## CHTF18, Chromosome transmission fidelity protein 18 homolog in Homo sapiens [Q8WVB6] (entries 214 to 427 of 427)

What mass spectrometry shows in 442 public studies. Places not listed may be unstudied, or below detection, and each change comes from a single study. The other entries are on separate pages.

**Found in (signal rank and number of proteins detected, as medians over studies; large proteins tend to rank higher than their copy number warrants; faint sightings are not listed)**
THP-1 macrophages; rank 4100 of 6300 (2 studies, 3600 to 4500)
SW1990 cells; rank 4300 of 7000 (1 study)
TIG-3 cells; rank 4200 of 6700 (1 study)
colorectal cancer organoids; rank 4200 of 6300 (2 studies, 4100 to 4200)
HepG2 cells; rank 4500 of 7300 (9 studies, middle half 2900 to 5000)
NB4 cells; rank 4000 of 6000 (1 study)
U-87 MG cells; rank 4700 of 7900 (2 studies, 3900 to 5400)
Huh7 cells (Homo sapiens with MERS coronavirus); rank 4400 of 6900 (1 study)
hTERT RPE-1 cells; rank 4600 of 7800 (2 studies, 4100 to 5200)
fibroblasts (Homo sapiens with Human betaherpesvirus 5); rank 4400 of 6900 (1 study)
HPAC cells; rank 4200 of 6100 (1 study)
T-ALL cells; rank 4600 of 7500 (1 study)
cholangiocytes; rank 4600 of 7500 (1 study)
BE(2)-C cells; rank 4600 of 7400 (1 study)
lentoid bodies; rank 5000 of 8700 (1 study)
placenta barrier model; rank 4600 of 7200 (1 study)
ovarian tumor; rank 4600 of 7300 (3 studies, 3500 to 5300)
OV81.2 cells; rank 4600 of 7200 (1 study)
MCF10A cells; rank 4700 of 7400 (3 studies, 2400 to 4800)
medulloblastoma; rank 4800 of 7700 (2 studies, 3900 to 5700)
MEL202 R625G-DEG cells; rank 4900 of 7900 (1 study)
MFM223 and MDA-MB-231 cells; rank 4600 of 6900 (1 study)
HEK293 Flp-In cells; rank 5100 of 8400 (1 study)
BJ-5ta cells; rank 4500 of 6400 (1 study)
MEG-01 cells; rank 4800 of 7400 (1 study)
HFFF-TERT fibroblasts (Homo sapiens with Human betaherpesvirus 5); rank 5000 of 7800 (1 study)
melanoma cells; rank 4900 of 7400 (1 study)
DAOY cells; rank 4800 of 7000 (1 study)
bone marrow mesenchymal stem cells; rank 4900 of 7100 (1 study)
osteosarcoma cells; rank 4900 of 7100 (1 study)
Flp-In 293 cells; rank 5100 of 7700 (1 study)
GSC456 glioblastoma stem cells; rank 4900 of 7000 (1 study)
BLM cells; rank 5200 of 7700 (1 study)
head and neck squamous cell carcinoma tumor; rank 5700 of 9200 (1 study)
SW620 cells; rank 5400 of 7900 (1 study)
iPSC-derived dopaminergic neurons; rank 5800 of 8800 (1 study)
brain endothelial cells; rank 5900 of 8500 (1 study)

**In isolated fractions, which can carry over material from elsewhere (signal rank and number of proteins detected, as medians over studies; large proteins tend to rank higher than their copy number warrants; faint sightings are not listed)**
KOPN-8 cells, cell surface; rank 320 of 2100 (1 study)
SEM cells, cell surface; rank 520 of 2400 (1 study)
BV-173 cells, cell surface; rank 610 of 2500 (1 study)
EBV B lymphoblastoid cells, cell surface; rank 700 of 2700 (1 study)
BEL-1 cells, cell surface; rank 650 of 2300 (1 study)
RS4;11 cells, cell surface; rank 730 of 2600 (1 study)

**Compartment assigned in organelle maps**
nucleus; U2OS cells, NCI-H1975 cells, NCI-H2009 cells, Flp-In 293 cells, THP-1 cells, CFBE41o- cells
nucleosol; HCC827 cells, MCF7 cells, NCI-H322 cells

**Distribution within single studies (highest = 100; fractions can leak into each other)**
HCC70 cells 100, HCC1954 cells 98, LCC2 cells 88, MCF7 cells 76, down to BT-549 cells 53
SEM cells cell surface 100, KOPN-8 cells cell surface 96, BV-173 cells cell surface 76, EBV B lymphoblastoid cells cell surface 65, down to BEL-1 cells cell surface 40
KG-1 cells 100, ML-2 cells 83, KG-1a cells 72, HL-60 cells 67, down to MM6 cells 11
KYSE-270 cells 100, SU.86.86 cells 90, COR-L24 cells 43, TT cells 19
Jurkat cells 100, CAL-33 cells 96, HEK293T cells 90, SK-N-AS cells 44
HCT116 cells 100, U2OS cells 70, HEK293T cells 67, RPE1 cells 53
Jurkat cells 100, SK-MEL-147 cells 71, SK-MEL-2 cells 67, LPS141 cells 65, down to NCI-H1975 cells 14
Panc 10.05 cells 100, AsPC-1 cells 96, HPAC cells 51, SW1990 cells 47, down to PANC-1 cells 19
Jurkat cells 100, MCF7 cells 84, HEK293 cells 40, K562 cells 36, down to HepG2 cells 3
fractions of neural stem cells: cytosol 100, whole 82, nucleus 43
MOLM-16 cells 100, K562 cells 50, NOMO-1 cells 47

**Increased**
22Rv1 prostate cancer cells vs benign RWPE-1 cells, both in MEM [human 22Rv1 prostate cancer cells vs human RWPE-1 benign prostate epithelial cells]: 2x (n=3)
adrenocortical tumour vs normal adrenal tissue [adrenal gland tissue from children]: 1.6x (n=32)
EBV infection (4 days) vs uninfected [primary B cells isolated from human peripheral blood and cultured]: 5.3x (n=3)
EBV infection (7 days) vs uninfected [primary B cells isolated from human peripheral blood and cultured]: 5.1x (n=3)
EBV infection (14 days) vs uninfected [primary B cells isolated from human peripheral blood and cultured]: 4.3x (n=3)
EBV infection (28 days) vs uninfected [primary B cells isolated from human peripheral blood and cultured]: 4.3x (n=3)
heat shock vs control [crude chromatin fraction of human HEK293 cells]: 3x (n=3)
heat shock followed by recovery vs control [crude chromatin fraction of human HEK293 cells]: 2.7x (n=3)
AIFM1 knockout vs wild type [AIFM1 complex size-exclusion fractions (100-200 kDa) of lysates from human HEK293T cells]: quantified only in AIFM1 KO (n=4)
HCMV infection (72 h) vs mock, in ZAP knockout cells [human HFF-1 foreskin fibroblasts]: quantified only in KO HCMV 72h (n=4)
PSTK knockout vs wild type [human HT-1080 cells]: 1.6x (n=5)
iPSC 201B7 vs parental dermal fibroblasts [human induced pluripotent stem cells 201B7 vs human dermal fibroblasts HDF1388 in culture]: 9.5x (n=3)
chronic BRAF-inhibitor resistant vs parental, both DMSO-treated [human K029A melanoma cells]: 1.8x (n=3)
large cell neuroendocrine carcinoma vs adenocarcinoma [early-stage non-small cell lung cancer tumours]: 1.5x (n=10)
500 nM brequinar (7 days) vs DMSO [human PaTu-8902 pancreatic cancer cells]: 1.3x (n=3)
5 uM brequinar (7 days) vs DMSO [human PaTu-8902 pancreatic cancer cells]: 1.4x (n=3)
5 uM brequinar (24 h) vs DMSO [human PaTu-8988T pancreatic cancer cells]: 1.5x (n=3)
MVA infection (12 h) vs mock-infected (12 h) [PMA-differentiated human THP-1 macrophages]: 1.6x (n=2)
MVA infection with cytosine arabinoside (12 h) vs mock-infected (12 h) [PMA-differentiated human THP-1 macrophages]: 1.5x (n=2)
10 µM ALGERNON (72 h) vs untreated [human U251 glioblastoma cells]: 1.5x (n=3)

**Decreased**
6 Gy irradiation (48 h) vs untreated, in PBRM1 knockout cells [human 1BR3-hTERT immortalized fibroblasts]: 1.6x (n=2)
PeS-9 (4 µM, 48 h) vs DMSO vehicle [human 22Rv1 prostate cancer cells]: 2.1x (n=3)
thalidomide-degrader-resistant vs parental [human A1847 ovarian cancer cells]: 7.6x (n=4)
bleomycin (60 ug/mL, 72 h) vs DMSO control [human A549 lung adenocarcinoma cells]: 1.9x (n=5)
tazemetostat vs DMSO, wild-type HIV-1 infection [human CD4+ T cells infected in vitro with wild-type HIV-1]: 2.1x (n=6)
differentiated cells vs stem cells [differentiated epithelial cells of human colon organoids grown in vitro vs stem cells of human colon organoids grown in vitro]: 1.5x (n=3)
cortical organoids (IDMA medium) vs undifferentiated iPSCs [10-week cortical organoids differentiated from human induced pluripotent stem cells vs human induced pluripotent stem cells (UCLiOO017-A-1 line)]: quantified only in iPSC (n=3)
14 days of differentiation (PBS) vs undifferentiated [human neural stem cells differentiated in culture for 14 days vs human neural stem cells in culture]: 1.8x (n=3)
5 µM FRB44 vs untreated [patient-derived GNS166 glioma stem cells cultured as adherent neural stem cell cultures]: 1.7x (n=4)
5 µM FRB56 vs untreated [patient-derived GNS166 glioma stem cells cultured as adherent neural stem cell cultures]: 1.6x (n=4)
gefitinib-resistant HCC827/GR vs parental HCC827 [human HCC827 lung adenocarcinoma cells]: 2.1x (n=3)
HA-tagged Orf9b expression vs mock, in TOM70 knockdown cells [human HEK293 cells grown on galactose medium]: quantified only in KD mock (n=4)
narciclasine (24 h) vs DMSO [human HMC3 microglial cells]: 1.8x (n=3)
10 µM DUBTAC A1 (48 h) vs DMSO [human Huh7 cells]: 1.7x (n=3)
replicative senescent vs proliferative [NP-40-insoluble fraction of human IMR90 lung fibroblasts]: 2.2x (n=4)
replicative senescent vs proliferative, both ATP-supplemented [NP-40-insoluble fraction of human IMR90 lung fibroblasts]: 2.2x (n=4)
replicative senescent vs proliferative [NP-40-soluble fraction of human IMR90 lung fibroblasts]: 2x (n=4)
replicative senescent vs proliferative [total lysate of human IMR90 lung fibroblasts]: 2.3x (n=4)
DMAG-17 (3 days) vs untreated [proliferative early-passage human IMR90 lung fibroblasts]: 1.6x (n=3)
serum starvation (0.01% FBS, 1 day) vs complete medium [proliferative early-passage human IMR90 lung fibroblasts]: 5.8x (n=3)
replicative senescence vs proliferative cells [human IMR90 lung fibroblasts]: 1.6x (n=4)
induced hepatocytes vs iPSCs, both control [induced hepatocytes differentiated from human iPSCs in culture vs human induced pluripotent stem cells]: 3.8x (n=5)
Ngn2-induced neurons (18 days) vs hiPSCs [human hiPSC-derived Ngn2-induced neurons vs human hiPSCs]: 16x (n=2)
day 4 vs day 0 of neuronal differentiation [H9 human embryonic stem cells differentiating into induced neurons by NGN2 induction]: 1.6x (n=2)
day 6 vs day 0 of neuronal differentiation [H9 human embryonic stem cells differentiating into induced neurons by NGN2 induction]: 2x (n=2)
day 8 vs day 0 of neuronal differentiation [H9 human embryonic stem cells differentiating into induced neurons by NGN2 induction]: 1.9x (n=2)
day 10 vs day 0 of neuronal differentiation [H9 human embryonic stem cells differentiating into induced neurons by NGN2 induction]: 2.4x (n=2)
day 12 vs day 0 of neuronal differentiation [H9 human embryonic stem cells differentiating into induced neurons by NGN2 induction]: 3x (n=2)
day 40 neurons vs undifferentiated iPSCs [human iPSC-derived NGN2-induced glial-free excitatory neurons (igNeurons) differentiated from iPSCs]: quantified only in iPSC day 0 (n=3)
day 7 of neuronal induction vs undifferentiated iPSCs [human iPSC-derived cells carrying doxycycline-inducible NGN2, cultured feeder-free]: 6x (n=3)
day 14 of neuronal induction vs undifferentiated iPSCs [human iPSC-derived cells carrying doxycycline-inducible NGN2, cultured feeder-free]: 4.1x (n=3)
day 60 vs day 5 of maturation, cTnC D65A mutant [human iPSC-derived cardiomyocytes]: 9.1x (n=3)
day 17 of differentiation vs day 0 [human induced pluripotent stem cells differentiated into keratinocytes in culture]: 2.7x (n=5)
day 7 of neuronal differentiation vs undifferentiated iPSCs [human KOLF2.1J iPSCs differentiated into neurons in culture]: 3.7x (n=5)
day 10 of neuronal differentiation vs undifferentiated iPSCs [human KOLF2.1J iPSCs differentiated into neurons in culture]: 7.5x (n=5)
day 14 of neuronal differentiation vs undifferentiated iPSCs [human KOLF2.1J iPSCs differentiated into neurons in culture]: 10x (n=5)
day 21 of neuronal differentiation vs undifferentiated iPSCs [human KOLF2.1J iPSCs differentiated into neurons in culture]: 7.8x (n=5)
day 28 of neuronal differentiation vs undifferentiated iPSCs [human KOLF2.1J iPSCs differentiated into neurons in culture]: 13x (n=5)
day 5 vs day 0 of doxycycline-induced NGN3 differentiation [human NGN3-inducible iPSC-derived neurons (NGN3m line) differentiated in culture]: 1.7x (n=3)
day 5 vs day 3 of doxycycline-induced NGN3 differentiation [human NGN3-inducible iPSC-derived neurons (NGN3m line) differentiated in culture]: 1.7x (n=3)
day 4 of differentiation vs day 0 iPSCs [human Ff-I01 iPSCs differentiated into hepatocyte-like cells in 2D culture]: 1.7x (n=2)
day 7 of differentiation vs day 0 iPSCs [human Ff-I01 iPSCs differentiated into hepatocyte-like cells in 2D culture]: 2.3x (n=3)
day 9 of differentiation vs day 0 iPSCs [human Ff-I01 iPSCs differentiated into hepatocyte-like cells in 2D culture]: 2.3x (n=3)
day 11 of differentiation vs day 0 iPSCs [human Ff-I01 iPSCs differentiated into hepatocyte-like cells in 2D culture]: 2.8x (n=3); this study has 3 more such comparisons
basal-out suspension culture vs Matrigel culture, both in differentiation medium for 6 days [human jejunal enteroids derived from adult stem cells]: 1.9x (n=4)
apical-out suspension culture vs Matrigel culture, both in differentiation medium for 6 days [human jejunal enteroids derived from adult stem cells]: 4.5x (n=4)
heat shock (0 h recovery) vs mock shock [NP-40-soluble proteins of human K562 cells]: 1.4x (n=3)
heat shock (1 h recovery) vs mock shock [NP-40-soluble proteins of human K562 cells]: 1.6x (n=3)
heat shock (2 h recovery) vs mock shock [NP-40-soluble proteins of human K562 cells]: 1.4x (n=3)
differentiation day 2 (48 h) vs proliferating myoblasts (day -1) [immortalized human KM155C25 skeletal muscle satellite cells]: 1.4x (n=3)
differentiation day 3 (72 h) vs proliferating myoblasts (day -1) [immortalized human KM155C25 skeletal muscle satellite cells]: 1.6x (n=3)
differentiation day 4 (96 h) vs proliferating myoblasts (day -1) [immortalized human KM155C25 skeletal muscle satellite cells]: 1.7x (n=3)
10 nM R1881 vs ethanol vehicle [human LNCaP cells grown in charcoal-stripped serum medium]: 3.5x (n=3)
co-culture with neural progenitor cells vs spheroids alone [human MCF-7 breast cancer cells FACS-sorted from 3D spheroids]: 1.3x (n=4)
PLXNB2 siRNA knockdown vs control siRNA, both as clusters [human MDA-MB-231 breast cancer cells]: 2.3x (n=3)
palbociclib (7 days) vs DMSO, in serum-containing medium [human MDA-MB-231 breast cancer cells]: 2x (n=2)
palbociclib (7 days) vs DMSO, serum-free medium for the last 24 h [human MDA-MB-231 breast cancer cells]: 1.7x (n=3)
doxycycline-induced CTTN knockdown vs uninduced [Mel-167 circulating melanoma tumor cell line with doxycycline-inducible CTTN shRNA]: 1.8x (n=3)
E14 (1 µM, 18 h) vs DMSO [human MM.1S multiple myeloma cells]: 1.6x (n=4)
PMA (96 h) vs untreated [human MO3.13 oligodendroglial cell line]: 1.6x (n=3)
RMC-7977 (168 h) vs DMSO [human PANC-1 pancreatic cancer cells]: 1.9x (n=3)
day 59 duct-like organoids vs day 13 pancreatic progenitors [pancreatic cells differentiated in vitro from human embryonic stem cell line HUES8]: 1.7x (n=3)
β-boswellic acid (50 µM, 48 h) vs untreated [human PC-3 prostate cancer cells]: 1.5x (n=3)
day 3 vs day 0 of neuronal induction, 2D culture [human ReNcell neural stem cells differentiated into neurons]: 1.9x (n=2)
day 8 vs day 0 of neuronal induction, 2D culture [human ReNcell neural stem cells differentiated into neurons]: 3.6x (n=2)
day 18 vs day 0 of neuronal induction, 2D culture [human ReNcell neural stem cells differentiated into neurons]: 2.7x (n=2)
day 3 vs day 0 of neuronal induction, 3D culture [human ReNcell neural stem cells differentiated into neurons]: 1.9x (n=2); this study has 2 more such comparisons
retinoic acid then retinoic acid plus TPA in 10% FBS for 6 days vs undifferentiated [human SH-SY5Y neuroblastoma cells]: 1.9x (n=3)
differentiation for 10 days vs undifferentiated, wild type [human SH-SY5Y neuroblastoma cells]: 6x (n=3)
MZ1-resistant vs parental [human SUM159 breast cancer cells]: 2x (n=4)
hypoxia vs normoxia, both at pH 6.4 [human SW1222 colorectal cancer cells]: 1.6x (n=3)
Nutlin-3a (24 h) vs DMSO, in RFX7 knock-out cells [human U2OS osteosarcoma cells]: 1.5x (n=10)
CPSF6 knockdown vs non-silencing control, both at 37 °C [human U-2 OS osteosarcoma cells]: quantified only in control 37 °C (n=4)
TBXT-inhibiting DARPin D4 vs control DARPin E3_5, both with non-targeting sgRNA [human UM-Chor1 chordoma cells expressing Cas9]: 3.4x (n=3)
TBXT-inhibiting DARPin D4 vs control DARPin E3_5, both with IGFBP3 knockout [human UM-Chor1 chordoma cells expressing Cas9]: 2.9x (n=3)
TA shRNA knockdown vs no knockdown, both with doxycycline for 9 days [human WaGa Merkel cell carcinoma cells]: quantified only in control (n=3)

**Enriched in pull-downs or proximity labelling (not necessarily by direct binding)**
GFP-TRIB3 pull-down vs GFP alone [anti-GFP pull-downs from human HEK293T cells transiently expressing GFP-fusion proteins]: 8.3x (n=3)
GFP-TRIB3 C-terminal deletion pull-down vs GFP alone [anti-GFP pull-downs from human HEK293T cells transiently expressing GFP-fusion proteins]: 10x (n=3)
NUDT5-3xFlag pull-down vs untagged control pull-down [anti-FLAG pull-downs from human HEK293T cells]: 4.4x (n=3, technical repeats)
NUDT5 Y74F-3xFlag pull-down vs untagged control pull-down [anti-FLAG pull-downs from human HEK293T cells]: 4.5x (n=3, technical repeats)
MYB ChIP vs IgG ChIP, both DMSO-treated [ChIP pull-downs of crosslinked chromatin from human Jurkat cells]: 3.4x (n=4)
AS25 monobody pull-down vs HA4 Y87A control monobody pull-down [streptavidin pull-downs with biotinylated monobodies from human K562 cell lysate]: quantified only in AS25 (n=3)
TurboID-TRIM52 pull-down vs TurboID-EGFP pull-down, both with epoxomicin [streptavidin pull-downs of biotinylated proteins from human RKO cells expressing TurboID-TRIM52 vs streptavidin pull-downs of biotinylated proteins from human RKO cells expressing TurboID-EGFP]: 8.3x (n=3)
SLAP-Flag pull-down vs control pull-down [anti-Flag pull-downs from human SW620 colorectal cancer cells]: 3.2x (n=3)
YFP-PML pull-down vs wild-type control pull-down, both untreated [anti-GFP nanobody pull-downs from nuclear extracts of human U2OS cells]: 3.7x (n=4)
YFP-PML pull-down vs wild-type control pull-down, both treated with 1 uM arsenic for 2 h [anti-GFP nanobody pull-downs from nuclear extracts of human U2OS cells]: 5.8x (n=4)
TurboID-RPA2 with blue light vs TurboID-mCherry-Cry2 with blue light [streptavidin pull-downs of biotinylated proteins from human U-2 OS cells expressing TurboID-RPA2-mCherry-Cry2 vs streptavidin pull-downs of biotinylated proteins from human U-2 OS cells expressing TurboID-mCherry-Cry2]: quantified only in RPA2 light (n=6, technical repeats)
TurboID-RPA2 dark vs TurboID-mCherry-Cry2 control [streptavidin pull-downs of biotinylated proteins from human U-2 OS cells expressing TurboID-RPA2-mCherry-Cry2 vs streptavidin pull-downs of biotinylated proteins from human U-2 OS cells expressing TurboID-mCherry-Cry2]: quantified only in RPA2 dark (n=6, technical repeats)
TurboID-TAp53β pull-down vs TurboID alone [streptavidin pull-downs from human U2OS Flp-In T-REx cells expressing TurboID fusions, induced with tetracycline for 24 h]: 3.5x (n=3)
TurboID-Δ40p53α pull-down vs TurboID alone [streptavidin pull-downs from human U2OS Flp-In T-REx cells expressing TurboID fusions, induced with tetracycline for 24 h]: 5.2x (n=3)

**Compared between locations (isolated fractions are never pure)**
foreskin fibroblasts vs HS980 embryonic stem cells [Homo sapiens]: 1.3x lower (n=3)
nuclear fraction vs cytoplasmic fraction [Homo sapiens HEK293F cells]: 2.7x higher (n=4)
microsomes vs cell lysate [human HEK293T cells expressing cleavable epitope-tagged REEP5]: 1.4x lower (n=3)
HepG2 cells vs PH5CH hepatocytes [Homo sapiens]: 11x higher (n=3)
HT-29 cells vs iPSCs [Homo sapiens]: 1.4x higher (n=3)
hiPS cells vs HEK293 cells, both carrying inducible KRAB-dCas9 [Homo sapiens]: 3x lower (n=3)
nucleus vs whole cell input [human neural stem cells]: 1.8x lower (n=4)
nucleus vs cytosol [human neural stem cells]: 2.3x lower (n=4)
skull vs pelvis [Homo sapiens]: 4.8x higher (n=15)

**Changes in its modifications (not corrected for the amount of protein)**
K343 acetylation (Q8WVB6): KANSL2 knockout vs wild type [human JJN3 multiple myeloma cells]: 1.3x higher (n=4)
S222 phosphorylation (Q8WVB6): 4 days vs 0 min of differentiation [human pluripotent stem cells differentiating into cerebral organoids]: 1.8x lower (n=4)
S222 phosphorylation (Q8WVB6): 8 days vs 0 min of differentiation [human pluripotent stem cells differentiating into cerebral organoids]: 2.3x lower (n=4)
S225 phosphorylation (Q8WVB6): 10% serum (10 min) vs untreated [human cardiac myocytes (HCM) in culture]: 2.8x lower (n=4)
S225 phosphorylation (Q8WVB6): vvDD-IL2 vaccinia virus infection vs mock [human PANC-1 pancreatic carcinoma cells]: 2.2x lower (n=4)
S225 phosphorylation (Q8WVB6): 4 days vs 0 min of differentiation [human pluripotent stem cells differentiating into cerebral organoids]: 1.7x lower (n=4)
S225 phosphorylation (Q8WVB6): 8 days vs 0 min of differentiation [human pluripotent stem cells differentiating into cerebral organoids]: 1.9x lower (n=4)
S225 phosphorylation (Q8WVB6): 10 µM ALGERNON (72 h) vs untreated [human U251 glioblastoma cells]: 2.5x higher (n=4)
S225 phosphorylation (Q8WVB6): ionizing irradiation vs untreated, RNA-Bee lysis [human U2OS osteosarcoma cells]: 3x lower (n=3)
S405 phosphorylation (Q8WVB6): 10% serum (10 min) vs untreated [human HaCaT cells]: 20x lower (n=4)
S63 phosphorylation (Q8WVB6): CT45 siRNA vs control siRNA, untreated [human 59M ovarian cancer cells]: 2.6x higher (n=4)
S64 phosphorylation (Q8WVB6): 30 min anti-IgM stimulation vs unstimulated, both with DMSO solvent [human BL-2 Burkitt lymphoma cells]: 1.9x lower (n=2)
S64 phosphorylation (Q8WVB6): MRTX1257 (24 h) vs DMSO [human NCI-H358 lung cancer cells]: 1.4x lower (n=4)
S64 phosphorylation (Q8WVB6): Salmonella infection (30 min) vs uninfected [human HCT116 cells]: 1.7x lower (n=3)
S64 phosphorylation (Q8WVB6): activation for 18 h vs unstimulated [human Jurkat T cells]: 2.5x lower (n=3)
S64 phosphorylation (Q8WVB6): MRTX1257 (24 h) vs DMSO [human MIA PaCa-2 pancreatic cancer cells]: 1.3x lower (n=4)
S64 phosphorylation (Q8WVB6): cisplatin for 24 h vs untreated, V5-CT45 cells [human OVCAR5 ovarian cancer cells]: 3.4x higher (n=4)
S64 phosphorylation (Q8WVB6): vvDD-IL2 vaccinia virus infection vs mock [human PANC-1 pancreatic carcinoma cells]: 1.4x lower (n=4)
S64 phosphorylation (Q8WVB6): DYRK1B-SFB overexpression (doxycycline, 36 h) vs DYRK1B control line [human RPE1 epithelial cells]: 1.6x lower (n=2)
S64 phosphorylation (Q8WVB6): DYRK1A(WT)-SFB overexpression vs parental [human RPE-1 retinal pigment epithelial cells]: 5.9x lower (n=4)
S64 phosphorylation (Q8WVB6): kinase-dead DYRK1A(K188R)-SFB vs wild-type DYRK1A-SFB overexpression [human RPE-1 retinal pigment epithelial cells]: 5.4x higher (n=4)
S64 phosphorylation (Q8WVB6): 8 days vs 0 min of differentiation [human pluripotent stem cells differentiating into cerebral organoids]: 1.4x lower (n=4)
S64 phosphorylation (Q8WVB6): 10 µM ALGERNON (72 h) vs untreated [human U251 glioblastoma cells]: 2.3x higher (n=4)
S73 phosphorylation (Q8WVB6): CT45 siRNA vs control siRNA, carboplatin [human 59M ovarian cancer cells]: 1.9x higher (n=4)
S73 phosphorylation (Q8WVB6): 30 min anti-IgM stimulation vs unstimulated, both with DMSO solvent [human BL-2 Burkitt lymphoma cells]: 1.6x lower (n=2)
S73 phosphorylation (Q8WVB6): orthochromatic stage vs polychromatophilic stage [FACS-sorted erythroid cells from in vitro differentiation of human CD34+ hematopoietic stem and progenitor cells]: 7.8x lower (n=4)
S73 phosphorylation (Q8WVB6): cisplatin for 24 h vs untreated, V5 control cells [human OVCAR5 ovarian cancer cells]: 1.8x higher (n=4)
S73 phosphorylation (Q8WVB6): cisplatin for 24 h vs untreated, V5-CT45 cells [human OVCAR5 ovarian cancer cells]: 3.3x higher (n=4)
S73 phosphorylation (Q8WVB6): vvDD-IL2 vaccinia virus infection vs mock [human PANC-1 pancreatic carcinoma cells]: 1.7x lower (n=4)
S73 phosphorylation (Q8WVB6): 10 µM ALGERNON (72 h) vs untreated [human U251 glioblastoma cells]: 2.5x higher (n=4)
S74 phosphorylation (Q8WVB6): cisplatin for 24 h vs untreated, V5 control cells [human OVCAR5 ovarian cancer cells]: quantified only in V5 cisplatin 24h (n=4)
S865 phosphorylation (Q8WVB6): cisplatin for 24 h vs untreated, V5-CT45 cells [human OVCAR5 ovarian cancer cells]: 1.9x higher (n=4)
S871 phosphorylation (Q8WVB6): 18 nM carfilzomib (24 h) vs DMSO [human MM.1S multiple myeloma cells]: 3.7x lower (n=3)
S871 phosphorylation (Q8WVB6): cisplatin for 24 h vs untreated, V5 control cells [human OVCAR5 ovarian cancer cells]: 1.5x lower (n=4)
S871 phosphorylation (Q8WVB6): cisplatin for 24 h vs untreated, V5-CT45 cells [human OVCAR5 ovarian cancer cells]: 1.6x lower (n=4)
S871 phosphorylation (Q8WVB6): USP7 inhibitor (4 h) vs untreated [human retinal pigment epithelial cells]: 1.7x lower (n=2)
S871 phosphorylation (Q8WVB6): okadaic acid vs untreated [human retinal pigment epithelial cells]: 1.7x lower (n=3)
S871 phosphorylation (Q8WVB6): DYRK1A(WT)-SFB overexpression vs parental [human RPE-1 retinal pigment epithelial cells]: 2.7x lower (n=4)
S871 phosphorylation (Q8WVB6): kinase-dead DYRK1A(K188R)-SFB vs wild-type DYRK1A-SFB overexpression [human RPE-1 retinal pigment epithelial cells]: 2.2x higher (n=4)